TG 22:6_30:0

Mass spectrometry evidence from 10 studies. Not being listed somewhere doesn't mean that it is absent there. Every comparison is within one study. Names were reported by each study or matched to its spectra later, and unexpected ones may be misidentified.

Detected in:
blood plasma (Homo sapiens); 3 studies
blood serum (Homo sapiens); 1 study
umbilical cord blood plasma (Homo sapiens); 1 study
MCF-7 cells (Homo sapiens); 1 study
T-47D cells (Homo sapiens); 1 study
A549 cells (Homo sapiens); 1 study
liver (Mus musculus); 1 study
white adipose tissue (Myotis lucifugus); 1 study

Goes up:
TLR2 ligand (48 h) vs no ligand, both preloaded with acetylated LDL [bone marrow-derived macrophages from male C57BL/6J mice]: 1.8-fold (n=4)
TLR3 ligand (48 h) vs no ligand, both preloaded with acetylated LDL [bone marrow-derived macrophages from male C57BL/6J mice]: 5.7-fold (n=4)
TLR4 ligand (48 h) vs no ligand, both preloaded with acetylated LDL [bone marrow-derived macrophages from male C57BL/6J mice]: 10-fold (n=4)
TLR7 ligand (48 h) vs no ligand, both preloaded with acetylated LDL [bone marrow-derived macrophages from male C57BL/6J mice]: 7.4-fold (n=4)
TLR9 ligand (48 h) vs no ligand, both preloaded with acetylated LDL [bone marrow-derived macrophages from male C57BL/6J mice]: 1.7-fold (n=4)
giredestrant (1 nM, 7 days) vs DMSO [human MCF-7 breast cancer cells]: 2.2-fold (n=4)
giredestrant plus palbociclib (7 days) vs DMSO [human MCF-7 breast cancer cells]: 2.9-fold (n=4)
giredestrant plus palbociclib (7 days) vs DMSO [human T-47D breast cancer cells]: 1.8-fold (n=4)